== Anti-HA pull-down of Gid8-3HA from copper-stressed Candida albicans cells compared with an untagged strain ==

Gid8 is a core scaffolding subunit of the GID E3 ubiquitin ligase, a conserved complex that ubiquitylates target proteins and whose substrate receptor composition changes with stress. Candida albicans cells carrying triple-HA-tagged Gid8 were exposed to copper stress, and anti-HA pull-downs were compared with those from an untagged strain under the same stress.

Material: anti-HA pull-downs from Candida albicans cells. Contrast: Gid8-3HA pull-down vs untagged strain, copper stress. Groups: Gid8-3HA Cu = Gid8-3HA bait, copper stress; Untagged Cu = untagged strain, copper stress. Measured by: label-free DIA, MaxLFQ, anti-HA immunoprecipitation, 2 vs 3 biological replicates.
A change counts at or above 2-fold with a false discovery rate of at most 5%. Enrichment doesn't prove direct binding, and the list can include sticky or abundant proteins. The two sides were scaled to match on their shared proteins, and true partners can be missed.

Of 3987 proteins compared, 6 were enriched.

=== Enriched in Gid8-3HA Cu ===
- Ca22chr1A_C [C1_10230c] [410x, 2/2 agree]
- VID24 [C3_06560W_A] [290x, 2/2 agree]
- GID8 [C4_04750W_A] [210x, 2/2 agree]
- GID7 [C7_03240W_A] [180x, 2/2 agree]
- VID30(GID1) [C5_02450W_A] [170x, 2/2 agree]
- FYV10 – Protein FYV10 [Q5A4G9] [130x, 2/2 agree]

Under copper stress Gid8 still co-purifies with VID24, GID7, VID30 (Gid1) and the RING subunit FYV10 (Gid9), each enriched more than a hundred-fold. This indicates that the core GID assembly around Gid8 persists during copper stress.